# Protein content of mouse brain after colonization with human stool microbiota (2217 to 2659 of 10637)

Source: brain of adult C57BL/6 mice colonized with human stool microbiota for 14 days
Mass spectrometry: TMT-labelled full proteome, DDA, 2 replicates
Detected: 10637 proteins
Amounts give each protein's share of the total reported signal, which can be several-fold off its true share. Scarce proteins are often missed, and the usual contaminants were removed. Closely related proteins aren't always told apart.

Symbol,Protein id,Share (ppm)
Irgq,Q8VIM9,70
Upb1,Q8VC97,70
Sphkap,Q6NSW3,70
Sumo2,P61957,70
Ctnnbl1,Q9CWL8,69
Atp13a1,Q9EPE9,69
Fahd1,Q8R0F8,69
Zc3h15,Q3TIV5,69
H1-3,P43277,69
Trip12,G5E870,69
Mvp,Q9EQK5,69
Igf2r,Q07113,69
Grin2a,P35436,69
Mup8,E9PVW0,69
Abcf2,Q99LE6,69
Atp5mk,Q78IK2,69
Aldh18a1,Q9Z110,69
Ncln,Q8VCM8,69
Itga1,Q3V3R4,69
Atp11a,P98197,69
Nectin1,Q9JKF6,69
Snrk,Q8VDU5,69
Msra,Q9D6Y7,68
Apoo,Q9DCZ4,68
Tom1,O88746,68
Agfg2,Q80WC7,68
Armc6,Q8BNU0,68
Fkbp8,O35465,68
Shroom2,A2ALU4,68
Ctsd,P18242,68
Ube4a,E9Q735,68
Nup210,Q9QY81,68
Rbbp6,P97868,68
Hpcal4,Q8BGZ1,68
Scg3,P47867,68
Agap1,Q8BXK8,68
Fmo1,P50285,68
Egfr,Q01279,68
Psd,Q5DTT2,68
Slc30a3,P97441,68
Syt3,O35681,68
Ptgr2,Q8VDQ1,68
Trappc10,Q3TLI0,68
Erh,P84089,68
Rbm39,Q8VH51,68
Rps28,P62858,68
Pmpcb,Q9CXT8,68
Srr,Q9QZX7,68
Gmppb,Q8BTZ7,68
Fdps,Q920E5,68
Mtap,Q9CQ65,68
Nap1l1,P28656,68
Rasal2,E9PW37,67
Sh3gl3,Q62421,67
Gabrb2,P63137,67
Gprin3,Q8BWS5,67
Srsf6,Q3TWW8,67
Tp53bp1,P70399,67
Scrn3,Q3TMH2,67
Ptn,P63089,67
Pdpr,Q7TSQ8,67
Thoc2,B1AZI6,67
Ksr1,Q61097,67
Tsnax,Q9QZE7,67
Nans,Q99J77,67
Pcnp,Q6P8I4,67
Gpc1,Q9QZF2,67
Skic2,Q6NZR5,67
Apool,Q78IK4,67
Ildr2,B5TVM2,67
Rab8a,P55258,67
Cox6a1,P43024,67
Fam136a,Q9CR98,67
Hnmt,Q91VF2,67
Ddi2,A2ADY9,67
Stag1,Q9D3E6,67
Glrx3,Q9CQM9,67
Prmt5,Q8CIG8,67
Hsdl2,Q2TPA8,67
Lama4,P97927,67
Ubr1,O70481,66
Usp15,Q8R5H1,66
Skic3,F8VPK0,66
Fsd1,Q7TPM6,66
Dgkh,D3YXJ0,66
Clptm1,Q8VBZ3,66
Rab11fip2,G3XA57,66
Cd47,Q61735,66
Tgoln1,Q62313,66
Ndrg3,Q9QYF9,66
Vgf,Q0VGU4,66
Ftl1,P29391,66
Akt3,Q9WUA6,66
Abhd11,Q8K4F5,66
Calu,O35887,66
Fam114a2,Q8VE88,66
Epm2aip1,Q8VEH5,66
Gbf1,Q6DFZ1,66
Ranbp3,Q9CT10,66
Q91WE4,Q91WE4,66
Myo1e,E9Q634,66
Nsdhl,Q9R1J0,66
Jup,Q02257,66
Stmn3,O70166,66
Elmo2,Q8BHL5,66
Ccz1,Q8C1Y8,66
Gdpd1,Q9CRY7,66
Polr2b,Q8CFI7,66
Chmp1a,Q921W0,66
Vps8,Q0P5W1,66
Eif3f,Q9DCH4,66
Ppp2ca,P63330,66
Znf512,Q69Z99,66
Fbxo22,Q78JE5,66
Pitpnc1,Q8K4R4,66
Slc25a25,A2ASZ8,66
Akap7,Q7TN79,66
Ppp1r12c,Q3UMT1,66
Kifap3,P70188,66
Dgki,D3YWQ0,65
Chp1,P61022,65
Aacs,Q9D2R0,65
Sqor,Q9R112,65
Dglucy,Q8BH86,65
Gorasp2,Q99JX3,65
Cdc42ep4,Q9JM96,65
Trpm3,J9S314,65
Snrpb2,Q9CQI7,65
Mta1,Q8K4B0,65
Ethe1,Q9DCM0,65
Clvs1,Q9D4C9,65
Trappc11,B2RXC1,65
Cpsf1,Q9EPU4,65
Pam,P97467,65
Map4k3,Q99JP0,65
Tollip,Q9QZ06,65
Arhgap23,Q69ZH9,65
Tubb4b,P68372,65
Aspa,Q8R3P0,65
Spg7,Q3ULF4,65
Gc,P21614,65
Wdr82,Q8BFQ4,65
Lrrc40,Q9CRC8,65
Sh3glb1,Q9JK48,65
Guk1,Q64520,65
Prkaa1,Q5EG47,65
U2af2,P26369,65
Dnajc3,Q91YW3,65
Prrt3,Q6PE13,65
Pdlim5,Q8CI51,65
Kbtbd11,Q8BNW9,65
Nup133,Q8R0G9,65
Srsf7,Q8BL97,65
Rnf14,Q9JI90,64
Ppp1r1a,Q9ERT9,64
Gnal,Q8CGK7,64
Pak3,Q61036,64
Cygb,Q9CX80,64
Hmgcs1,Q8JZK9,64
Wdr44,Q6NVE8,64
Agfg1,Q8K2K6,64
Ndufb9,Q9CQJ8,64
Lsm7,Q9CQQ8,64
Mpp1,P70290,64
Ppm1b,P36993,64
Wasl,Q91YD9,64
Zyg11b,Q3UFS0,64
Ipo4,Q8VI75,64
Gga1,Q8R0H9,64
Cyth1,Q9QX11,64
Trim32,Q8CH72,64
Mpst,Q99J99,64
Phka1,P18826,64
Atg7,Q9D906,64
Ppp1r2,Q9DCL8,64
Mettl26,Q9DCS2,64
Ahctf1,Q8CJF7,64
Gabarapl1,Q8R3R8,64
Aimp1,P31230,64
Vti1a,O89116,64
Rps6ka5,Q8C050,64
Adgrl3,Q80TS3,64
Nup155,Q99P88,64
Bckdha,P50136,64
Cpne1,Q8C166,64
Aftph,Q80WT5,64
Baat,Q91X34,64
Rftn2,Q8CHX7,64
Fhl1,P97447,64
Map9,Q3TRR0,64
Stim1,P70302,63
Herc2,Q4U2R1,63
Pld3,O35405,63
Cbr3,Q8K354,63
Begain,Q68EF6,63
Gpkow,Q56A08,63
Agps,Q8C0I1,63
Rbm25,B2RY56,63
Kcnma1,Q08460,63
Scfd1,Q8BRF7,63
Nisch,Q80TM9,63
Serpinc1,P32261,63
Tbce,Q8CIV8,63
Tsg101,Q61187,63
Zmpste24,Q80W54,63
Etnppl,Q8BWU8,63
Nudt3,Q9JI46,63
Dnajc19,Q9CQV7,63
Alad,P10518,63
Mark4,Q8CIP4,63
Glrx5,Q80Y14,63
G3bp1,P97855,63
Ntrk3,Q6VNS1,63
Gfpt1,P47856,63
Stag2,O35638,63
Eif1ax,Q8BMJ3,63
Pank4,Q80YV4,63
Eif3m,Q99JX4,62
Col12a1,Q60847,62
Aarsd1,Q3THG9,62
Ncs1,Q8BNY6,62
Ufl1,Q8CCJ3,62
Dync2h1,Q45VK7,62
Slc25a27,Q9D6D0,62
Myo5b,P21271,62
Them6,Q80ZW2,62
Gigyf2,Q6Y7W8,62
Cul4a,Q3TCH7,62
Pck2,Q8BH04,62
Bod1l,E9Q6J5,62
Obscn,A2AAJ9,62
Sec63,Q8VHE0,62
Dis3l2,Q8CI75,62
Acbd3,Q8BMP6,62
Gria3,Q9Z2W9,62
Nherf2,Q9JHL1,62
Ranbp1,P34022,62
Usp31,E9Q6Y8,62
Sema4a,Q62178,62
Ces1,Q8VCC2,61
Rps17,P63276,61
Pitpnm2,Q6ZPQ6,61
Arhgap39,P59281,61
Chid1,Q922Q9,61
Cst3,P21460,61
Thyn1,Q91YJ3,61
Echdc2,Q3TLP5,61
Tcea1,P10711,61
Nedd4l,Q8CFI0,61
Trim25,Q61510,61
Me2,Q99KE1,61
Map2k7,Q8CE90,61
Scrib,Q80U72,61
Chga,P26339,61
Agrn,A2ASQ1,61
Smg1,Q8BKX6,61
Bub3,Q9WVA3,61
Rab6b,P61294,61
Pkn1,P70268,61
Ube2v2,Q9D2M8,61
Ttr,P07309,61
Sgpl1,Q8R0X7,61
Fkbp5,Q64378,61
Rps29,P62274,61
Eif2a,Q8BJW6,61
Plch2,A2AP18,61
Acsl3,Q9CZW4,61
Gpsm1,Q6IR34,61
Herc4,Q6PAV2,61
Acss2,Q9QXG4,61
Nit1,Q8VDK1,61
Ptgds,O09114,61
Prodh2,Q8VCZ9,61
Taok2,Q6ZQ29,61
Edc4,Q3UJB9,60
Dnmt1,P13864,60
Pitpnb,P53811,60
Clcn3,P51791,60
Kpna6,O35345,60
Brd4,Q9ESU6,60
Hspb1,P14602,60
Ctps1,P70698,60
P33monox,Q9DBN4,60
Ccdc9,Q8VC31,60
Dhtkd1,A2ATU0,60
Erp29,P57759,60
Cpsf6,Q6NVF9,60
Nid2,O88322,60
Stub1,Q9WUD1,60
Tpp1,O89023,60
Nav1,Q8CH77,60
Epn2,Q8CHU3,60
Gpr37l1,Q99JG2,60
Mrps22,Q9CXW2,60
Scly,Q9JLI6,60
Gtf3c1,Q8K284,60
Hdac2,P70288,59
Ptcd3,Q14C51,59
Ttyh1,Q9D3A9,59
Btbd17,Q9DB72,59
Rpl38,Q9JJI8,59
Impact,O55091,59
Cyp7b1,Q60991,59
Prickle2,Q80Y24,59
Kcna2,P63141,59
Znfx1,Q8R151,59
Vps26a,P40336,59
Pcdh9,F8VPK8,59
Dctn4,Q8CBY8,59
Ran,P62827,59
Mtss2,Q6P9S0,59
Mrps25,Q9D125,59
Rab12,P35283,59
Col1a2,Q01149,59
Armt1,A6H630,59
Spast,Q9QYY8,59
Diaph2,O70566,59
Araf,P04627,59
Adgrl1,Q80TR1,59
Rbfox2,Q8BP71,59
Dpp4,P28843,59
Ppp6r3,Q922D4,59
Adam10,O35598,59
Elfn2,Q68FM6,59
Pycr2,Q922Q4,59
Man2c1,Q91W89,59
Itgb1,P09055,59
Ankmy2,Q3TPE9,59
Setd3,Q91WC0,59
Rad23a,P54726,59
Gm4952,Q5FW57,59
Evi5l,H3BKQ3,59
Atp9a,O70228,59
Cbarp,Q66L44,59
Carmil1,Q6EDY6,59
Odr4,Q4PJX1,59
Ppfia4,B8QI36,59
Rexo2,Q9D8S4,59
Amt,Q8CFA2,59
Kyat1,Q8BTY1,58
Dmd,P11531,58
Fmr1,P35922,58
Ppt1,O88531,58
Ik,Q9Z1M8,58
Pgap1,Q3UUQ7,58
Ssrp1,Q08943,58
Grm7,Q68ED2,58
Actr1b,Q8R5C5,58
Ube2l3,P68037,58
Prpf40a,Q9R1C7,58
Pnpo,Q91XF0,58
Mtmr1,Q9Z2C4,58
Lrrc4b,P0C192,58
Nup98,Q6PFD9,58
Cryzl2,Q3UNZ8,58
Usp10,P52479,58
Rras,P10833,58
Ythdf3,Q8BYK6,58
Alpl,P09242,58
Apba1,B2RUJ5,58
Kyat3,Q71RI9,58
Cp,Q61147,58
Tiprl,Q8BH58,58
Chmp3,Q9CQ10,58
Rufy2,Q8R4C2,57
Sema7a,Q9QUR8,57
Fkbp2,P45878,57
Plcd1,Q8R3B1,57
Sugp2,Q8CH09,57
Trappc9,Q3U0M1,57
Letmd1,Q924L1,57
Abca8b,Q8K440,57
Hnrnpf,Q9Z2X1,57
Cgn,P59242,57
Tbc1d9b,Q5SVR0,57
Gabbr1,Q9WV18,57
Sema4d,O09126,57
Usp32,F8VPZ3,57
Cntnap4,Q99P47,57
Itih2,Q61703,57
Rcn1,Q05186,57
Epha4,Q03137,57
Ube3c,Q80U95,57
Gjc3,Q921C1,57
Golga5,Q9QYE6,57
Shtn1,Q8K2Q9,57
Arf5,P84084,57
Armc1,Q9D7A8,57
Itpr2,Q9Z329,57
Gtpbp1,O08582,57
Pacsin3,Q99JB8,57
Umps,P13439,57
Nufip2,Q5F2E7,57
Nme3,Q9WV85,57
Lrrfip2,Q91WK0,57
Gipc1,Q9Z0G0,57
Elavl4,Q61701,56
Ttyh3,Q6P5F7,56
Ptpn9,O35239,56
Wwp1,Q8BZZ3,56
Zfyve1,Q810J8,56
Gnpda1,O88958,56
Stat1,P42225,56
Atp6ap1,Q9R1Q9,56
Mogs,Q80UM7,56
Wdr11,Q8K1X1,56
Nup214,Q80U93,56
Abl2,Q4JIM5,56
Dhodh,O35435,56
Mlc1,Q8VHK5,56
Igbp1,Q61249,56
Dgkg,Q91WG7,56
Rbbp9,O88851,56
Pde4b,B1AWC9,56
Thumpd1,Q99J36,56
Ppm1g,Q61074,56
Sart1,Q9Z315,56
Acyp2,P56375,56
Gusb,P12265,56
Pmm2,Q9Z2M7,56
RtcA,Q9D7H3,56
Eps8,Q08509,56
Fam98b,Q80VD1,56
Lgi2,Q8K4Z0,55
Bcam,Q9R069,55
Sf1,Q64213,55
Poldip3,Q8BG81,55
Bag5,Q8CI32,55
Hectd3,Q3U487,55
Patj,Q63ZW7,55
Alyref,O08583,55
Ociad2,Q9D8W7,55
Cdk5rap3,Q99LM2,55
Akr1e2,Q9DCT1,55
Arhgap12,Q8C0D4,55
Nedd8,P29595,55
Samd9l,Q69Z37,55
Vps28,Q9D1C8,55
Lzic,Q8K3C3,55
Arl6,O88848,55
Prune1,Q8BIW1,55
Gaa,P70699,55
C8b,Q8BH35,55